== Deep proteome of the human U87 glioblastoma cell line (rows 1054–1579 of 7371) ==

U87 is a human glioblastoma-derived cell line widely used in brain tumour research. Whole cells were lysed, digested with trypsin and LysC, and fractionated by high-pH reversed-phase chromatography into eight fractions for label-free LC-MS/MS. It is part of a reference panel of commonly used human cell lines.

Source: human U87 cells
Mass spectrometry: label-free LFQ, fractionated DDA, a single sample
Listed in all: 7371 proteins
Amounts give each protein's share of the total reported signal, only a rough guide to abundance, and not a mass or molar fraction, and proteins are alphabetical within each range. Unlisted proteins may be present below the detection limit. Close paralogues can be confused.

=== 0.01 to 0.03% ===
A0A096LPI6
A0A384MTJ7 – aldehyde dehydrogenase (NAD(+))
ABHD10
ABHD14B
ACAA2
ACACA
ACOT1
ACOT9
ACSL1
ACTL6A
ADSL
AFG2A
AFG3L2
AGK
AGPS
AK4
AKAP9
AKR1D1
ALDH1L2
ARFGAP1
ARHGAP35
ARHGEF1
ARL3
ARPC5L
ASS1
ATM
ATOX1
ATP13A1
ATP5F1D
ATP5PB
ATP5PD
ATP5PO
ATP6V1C1
ATP6V1E1
B4DLN1 – Mitochondrial dicarboxylate carrier
BAG2
BAG6
BAZ1B
BCCIP
BCLAF1
BICD2
BIN1
BRIX1
BTF3L4
C11orf68
CAB39
CAT
CBX5
CCDC124
CCDC47
CCDC6
CD151
CD2AP
CDC5L
CDK12
CDV3
CEP170
CHMP4B
CHP1
CIAPIN1
CISD1
CISD2
CNBP
CNP
CNPY2
COL6A2
COPS3
COPZ1
COX6B1
COX7A2
CPSF6
CPT1A
CRAT
CRIP2
CRK
CRKL
CSNK2A2
CSNK2B
CTBP1
CTH
CTSA
CUL1
CUL2
CYB5R1
DAD1
DBN1
DCTPP1
DDT/DDTL
DDX18
DDX23
DDX24
DDX39A
DECR1
DENR
DIS3
DKFZp686P17171
DNAJB11
DNAJC7
DNAJC8
DNAJC9
DOCK7
DPM1
DPP9
DRG1
DYNLRB1
EBNA1BP2
EEF1E1
EGFR
EIF1AX
EIF2A
EIF4A2
EIF4G3
ELP1
EMC1
ENAH
EPHX1
EPS15L1
ERGIC1
ESYT2
EXOSC10
FAF2
FAHD1
FAM50A
FDPS
FDXR
FHL2
FKBP10
FKBP1A
FLOT1
FTO
FTSJ3
FUT8
GALK1
GALNT2
GAPVD1
GGH
GIPC1
GLB1
GLRX
GLS
GMFB
GMPPA
GNB1
GNPDA1
GOLGA2
GOLGA3
GOPC
GORASP2
GPS1
GRB2
GRPEL1
GRSF1
GTF2F2
H1-4
H2AC21
HADH
HBS1L
HDAC1
HDAC4
HEBP1
HECTD1
HERC4
HEXB
HMGA2
HSD17B12
HSDL2
IDE
IDH3B
INF2
ITGAV
ITGB3
ITGB6
ITPR1
ITPR3
JPT1
JPT2
KATNAL2
KIAA1217
KIF4A
KLC2
KRT9
LACTB2
LAMP1
LAMP2
LIMS1
LPP
LRBA
LRPAP1
LRRC47
LSS
M6PR
MAGED2
MAP1LC3B/MAP1LC3B2
MAP1S
MAP2K2
MAPK3
MAT2B
MBNL1
MBOAT7
MESD
METAP1
MIA3
MMUT
MOGS
MRPL13
MRPL37
MRPL38
MSH2
MSH6
MTA2
MTHFD1L
MTREX
MYDGF
MYG1
MYO18A
MYO1E
MYO9B
NAA50
NAE1
NAGK
NAT10
NCAPG
NCAPH
NCBP1
NCKAP1
NCLN
NDUFA10
NDUFA4
NDUFA8
NDUFA9
NDUFS3
NDUFV1
NEDD8-MDP1
NES
NIT2
NMT1
NSDHL
NT5DC1
NUCB2
NUMB
OCIAD1
OGFR
OK/KNS-cl.6
P3H1
P4HA1
PABPN1
PACSIN2
PARP4
PBK
PCK2
PDLIM7
PDP1
PDS5A
PDXDC1
PDXK
PEA15
PELP1
PES1
PFDN1
PFDN5
PGAM5
PGP
PLAA
PLCG1
PLOD3
PLP2
PMPCB
PNPO
PNPT1
POFUT1
POLDIP2
POLR2A
POLR2B
PON2
PPAT
PPIF
PPP1CB
PPP1R12A
PPP1R7
PPP2R2A
PREP
PRMT5
PRPF40A
PRPF6
PRPS1
PRR14
PSMA2
PSMB2
PSMB3
PSMB4
PSMD10
PSMD14
PSPH
PTGES2
PTMS
PTPA
PTPN23
Q59EC0 – Double-stranded RNA-specific adenosine deaminase
RAB10
RAB18
RAB1A
RAB32
RAB3GAP1
RAB3GAP2
RAD50
RAI14
RBM28
RBM3
RBM4
RCC2
RDH11
RDX
REEP5
RELA
RNF213
RNPEP
RO60
ROCK2
RPL22L1
RPL36AL
RPS10
RPS15
RPS24
RPS27L
RRAD
RRM1
RRP1
RRP9
RSU1
RTN3
S100A13
S100A16
SACM1L
SAMM50
SARS1
SART1
SASH1
SBDS
SDCBP
SEC16A
SEC22B
SEC23B
SEC23IP
SEC24D
SEC61B
SEC63
SERPINE1
SF1
SF3B5
SGTA
SH3GL1
SLC25A1
SLC25A22
SLC25A24
SLC35F3
SLFN5
SLK
SLTM
SMARCA4
SMCHD1
SNRNP40
SNRPA
SNRPB2
SNRPD1
SNRPG/SNRPGP15
SNX1
SNX2
SNX3
SNX5
SNX6
SNX9
SON
SPTLC1
SRP14
SRP54
SRP72
SRP9
SRPRB
SRSF9
SSR1
STAM
STAT1
STT3A
STT3B
STXBP1
SUCLA2
SUGT1
SUMO2
SUPT5H
SUPT6H
SWAP70
SYNE1
TBCD
TBL2
TBRG4
TCEA1
TCIRG1
TFG
THOC2
THOP1
TIAL1
TIMM44
TIMM50
TM9SF4
TMED9
TMEM109
TMEM33
TMOD3
TMX1
TMX3
TOMM22
TOMM34
TOR1AIP2
TPM1
TRA2B
TRMT112
TSFM
TSPO
TUBA4A
TUBG1
TXNL1
U2SURP
UBAP2L
UBE2I
UBE2O
UBE3C
UBTF
UBXN1
UFL1
UFM1
UMPS
UNC45A
UROD
USP15
UTP20
VAC14
VASP
VAT1L
VBP1
WASHC2A
WDR18
XPNPEP1
XPO7
XRN2
YKT6
YLPM1
ZC3H15
ZMPSTE24
ZNF207

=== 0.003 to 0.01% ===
ACBD3
AKR7A2
ARHGAP17
ASAH1
ATP5MG
ATP6V0D1
CD59
CDC42BPA
CDK11A
CLIP2
CLPTM1
DDX27
DHCR7
DIABLO
DLAT
DUSP3
ECE1
ECI1
FERMT2
GBA1
GIGYF2
GNS
GPHN
GSDME
H1-3
HMGN1
IMPA1
IPO9
IRGQ
L3HYPDH
LTB4DH
MCMBP
MCTS1
ME2
MPRIP
MRTO4
MTHFD2
MTOR
NDRG1
NPC1
NUFIP2
NUP107
NUP54
NUP62
PCYT1A
PDCD6
PGM2
PGM3
PPP3CA
PRPF4
PRRC2A
PTCD3
PUM3
QNG1
RAPH1
RHEB
RHOG
RIC8A
RRS1
SDHB
SF3A2
SIPA1L2
SIPA1L3
SNX12
SSR4
SYNJ2
SYPL1
TBL3
TM9SF3
TNC
TTC1
TTLL12
TYMS
UBE2K
USP24
YTHDF3
ZFR